Slc35b1 Solute carrier family 35 member B1, Rattus norvegicus [Q6V7K3]

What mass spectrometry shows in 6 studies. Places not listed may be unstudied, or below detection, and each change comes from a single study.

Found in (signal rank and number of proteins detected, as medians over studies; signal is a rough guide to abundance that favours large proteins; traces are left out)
INS-1E cells	no. 1900 of 10000 (1 study)
RCS cells	no. 2100 of 3400 (1 study)
neurointermediate lobe of pituitary	no. 4000 of 7800 (1 study)
bone marrow mesenchymal stromal cells	no. 4400 of 7300 (1 study)

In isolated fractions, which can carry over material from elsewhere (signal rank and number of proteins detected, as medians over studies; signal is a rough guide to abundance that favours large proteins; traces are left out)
INS-1E cells, membranes	no. 800 of 9300 (1 study)
INS-1E cells, nucleus	no. 2200 of 9300 (1 study)

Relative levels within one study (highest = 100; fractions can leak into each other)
angiotumoroids 100, microvascular fragment spheroids 52, tumor cell spheroids 46
fractions of INS-1E cells: membranes 100, whole 39, nucleus 30

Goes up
angiotumoroid (tumor cells plus microvascular fragments) vs tumor cell spheroid [angiotumoroids of primary rat breast tumor cells co-cultured with adipose-derived microvascular fragments in low-attachment culture vs spheroids of primary rat breast tumor cells grown in low-attachment culture]: 2.2× (n=4)
angiotumoroid (tumor cells plus microvascular fragments) vs microvascular fragment spheroid [angiotumoroids of primary rat breast tumor cells co-cultured with adipose-derived microvascular fragments in low-attachment culture vs spheroids of rat adipose-derived microvascular fragments grown in low-attachment culture]: 1.9× (n=4)

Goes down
7-day myotubes vs undifferentiated myoblasts [membrane-enriched fraction of rat L6 myoblast cell line differentiated into myotubes]: 2.2× (n=3)
Torin1 vs untreated, wild type [rat RCS chondrosarcoma cells]: 1.7× (n=4)

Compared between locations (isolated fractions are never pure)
membrane fraction vs total lysate [Rattus norvegicus INS-1E cells]: 2.1× higher (n=3)